# Mag – Myelin-associated glycoprotein, Mus musculus [P20917]

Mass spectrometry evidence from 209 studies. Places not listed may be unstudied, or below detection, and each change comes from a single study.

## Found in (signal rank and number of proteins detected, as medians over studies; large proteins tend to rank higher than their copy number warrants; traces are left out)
- corpus callosum; rank 140 of 5100 (2 studies, 93 to 180)
- brainstem; rank 150 of 5000 (2 studies, 110 to 180)
- spinal cord; rank 130 of 3300 (6 studies, 110 to 190)
- peripheral nerve; rank 140 of 2900 (1 study)
- sciatic nerve; rank 210 of 5500 (6 studies, 69 to 260)
- ventral tegmental area; rank 210 of 3200 (1 study)
- hypothalamus; rank 260 of 5000 (8 studies, middle half 220 to 300)
- dorsal root ganglion; rank 400 of 7900 (3 studies, 380 to 630)
- striatum; rank 310 of 4700 (11 studies, middle half 210 to 530)
- midbrain; rank 350 of 5100 (1 study)
- thalamus; rank 370 of 5200 (2 studies, 240 to 510)
- ventral mesencephalon; rank 220 of 1500 (1 study)
- brain; rank 390 of 4400 (46 studies, middle half 250 to 760)
- hippocampus; rank 390 of 4000 (46 studies, middle half 320 to 740)
- cerebellum; rank 360 of 3500 (12 studies, middle half 280 to 480)
- Purkinje cells; rank 310 of 2600 (1 study)
- cerebral cortex; rank 450 of 4800 (14 studies, middle half 330 to 730)
- medial forebrain bundle; rank 250 of 1500 (1 study)
- caudate putamen; rank 290 of 1500 (1 study)
- olfactory bulb; rank 480 of 3600 (3 studies, 310 to 1700)
- nucleus accumbens; rank 390 of 1700 (4 studies, 240 to 610)
- circle of Willis; rank 610 of 4000 (1 study)
- frontal cortex; rank 640 of 4200 (3 studies, 380 to 840)
- cortex; rank 630 of 3400 (4 studies, 360 to 1400)
- astrocytes; rank 890 of 6200 (1 study)
- brain interstitial fluid; rank 280 of 510 (1 study)
- cerebrospinal fluid; rank 550 of 1800 (5 studies, 420 to 740)
- prefrontal cortex; rank 1000 of 5600 (4 studies, 870 to 3900)
- forebrain; rank 960 of 4700 (2 studies, 690 to 1200)
- motor cortex; rank 710 of 2100 (1 study)
- hippocampal graft (Homo sapiens with Mus musculus); rank 1400 of 7600 (1 study)
- dentate gyrus; rank 1000 of 3800 (2 studies, 840 to 1200)
- hippocampal CA pyramidal cell layer; rank 1200 of 3800 (1 study)
- medial prefrontal cortex; rank 1100 of 2400 (1 study)
- hippocampal slice culture; rank 1000 of 1800 (1 study)
- brain endothelial cells; rank 1800 of 4300 (3 studies, 1100 to 2400)
- microglia; rank 2400 of 6700 (6 studies, 1800 to 6300)
- spinal cord macrophages; rank 3000 of 8400 (1 study)
- forebrain excitatory neurons; rank 2300 of 4700 (1 study)
- inhibitory forebrain neurons; rank 2200 of 3800 (1 study)
- soleus muscle; rank 2600 of 4200 (1 study)
- skeletal muscle; rank 3200 of 6500 (3 studies, 1800 to 3300)
- dentate gyrus granule cell layer; rank 2600 of 3700 (1 study)
- paw skin; rank 3900 of 6900 (2 studies, 3300 to 4500)
- subcutaneous adipose tissue; rank 4500 of 8700 (1 study)
- adipose tissue; rank 4400 of 6500 (1 study)
- brown adipose tissue; rank 5200 of 7900 (1 study)

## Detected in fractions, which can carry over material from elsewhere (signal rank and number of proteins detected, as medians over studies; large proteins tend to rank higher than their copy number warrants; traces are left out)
- brain and spinal cord, myelin; rank 14 of 4400 (1 study)
- brain, myelin; rank 17 of 640 (5 studies, 10 to 29)
- sciatic nerve, myelin; rank 49 of 1000 (1 study)
- brain, membranes; rank 110 of 3900 (3 studies, 110 to 150)
- spinal cord, insoluble fraction; rank 200 of 3800 (1 study)
- synaptosomes; rank 190 of 2300 (2 studies)
- hippocampus, plaque penumbra 2; rank 83 of 440 (1 study)
- hippocampus, plaque penumbra 1; rank 80 of 360 (1 study)
- striatum, synaptosomes; rank 380 of 7800 (1 study)
- brain, extracellular vesicles; rank 160 of 1200 (2 studies, 160 to 170)
- cerebellum, synaptic membranes; rank 290 of 3000 (1 study)
- striatum, crude synaptosomes; rank 180 of 830 (1 study)
- brain, synaptoneurosomes; rank 430 of 4300 (1 study)
- forebrain, integral membranes; rank 300 of 1900 (1 study)
- brain, amyloid plaques; rank 170 of 610 (1 study)
- hippocampus, synaptic membranes; rank 370 of 2900 (1 study)
- hippocampus, P2 membrane fraction; rank 390 of 2900 (1 study)
- brain, synaptic vesicles; rank 450 of 3100 (1 study)
- cerebral cortex, synaptosomes; rank 650 of 6400 (2 studies, 440 to 860)
- inferior colliculus, synaptosome-enriched P2 fraction; rank 650 of 4700 (1 study)
- hippocampus, synaptosomes; rank 800 of 6400 (2 studies, 370 to 1200)
- cerebral cortex, synaptoneurosomes; rank 740 of 5500 (2 studies, 400 to 1100)
- brain, mitochondria; rank 550 of 2700 (2 studies, 390 to 710)
- striatum, synaptic membranes; rank 630 of 3000 (1 study)
- tail tendon, soluble fraction; rank 620 of 2600 (1 study)
- prefrontal cortex, synaptic membranes; rank 690 of 3100 (1 study)
- frontal cortex, synaptosomes; rank 670 of 2800 (1 study)
- cerebral cortex, cytosol; rank 1700 of 8200 (1 study)
- hippocampus, cytosol; rank 2000 of 7800 (1 study)

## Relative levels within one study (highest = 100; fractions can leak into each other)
- cerebellum 100, telencephalon 85, heart 40, lung 36, down to kidney 25
- brain 100, kidney 10, liver 5
- microglia 100
- cerebellum 100, hippocampus 55, cerebral cortex 30
- brain 100, liver 14, kidney 13
- brain 100, subcutaneous white adipose tissue 5
- dorsal spinal cord 100, sciatic nerve 50, dorsal root ganglion 25, paw skin 2
- tectum 100, striatum 96, septum 81, cerebellum 50, down to olfactory bulb 32

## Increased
- Lamp2a knockout vs wild type [cortex and hippocampus of mouse brain]: 1.7× (n=3)
- aged vs postnatal day 25 [brain of mice]: 1.8× (n=3)
- 4 weeks vs 1 week of age [brain of C57BL/6J mice]: 49× (n=9)
- 18 months vs 10 weeks of age [frontal cortex of wild-type mice]: 1.7× (n=4)
- glutamatergic neuron-specific Fbxo7 knockout vs wild type [synaptic membrane fraction from striatum of mice]: 1.6× (n=3)

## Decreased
- Pex2 knockout vs control [cerebellum of 10-day-old mice]: 2× (n=5)
- lysolecithin lesion at 7 dpi vs no injection [corpus callosum of mice]: 1.5× (n=4)
- spared nerve injury vs sham surgery, 14 days after [sciatic nerve of 4-week-old male mice]: 1.7× (n=6)
- R6/2 vs non-carrier, both with astrocyte-targeted ZFP [striatum of mice]: 1.8× (n=3)

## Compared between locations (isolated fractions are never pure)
- isolated brain endothelial cells vs full brain tissue [Mus musculus]: 39× lower (n=4)
- dentate gyrus granule cells vs CA pyramidal cells [Mus musculus]: 3.7× lower (n=2)
- dorsal spinal cord vs dorsal root ganglia [Mus musculus]: 4× higher (n=6)
- kidney vs brain [Mus musculus]: 11× lower (n=2)
- kidney vs brain [Mus musculus]: 7.6× lower (n=2)
- liver vs brain [Mus musculus]: 19× lower (n=2)
- liver vs brain [Mus musculus]: 7.2× lower (n=2)

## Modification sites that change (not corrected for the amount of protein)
- S565 phosphorylation (P20917): TrkC D240A;D242A knock-in vs wild type [cortex of 4-6 week-old mice]: 1.7× higher (n=4)
- S597 phosphorylation (P20917): pilocarpine-induced status epilepticus vs mock treatment, both 4 h after, diazepam given to both [hippocampus of adult male C57BL/6N mice]: 1.3× higher (n=4)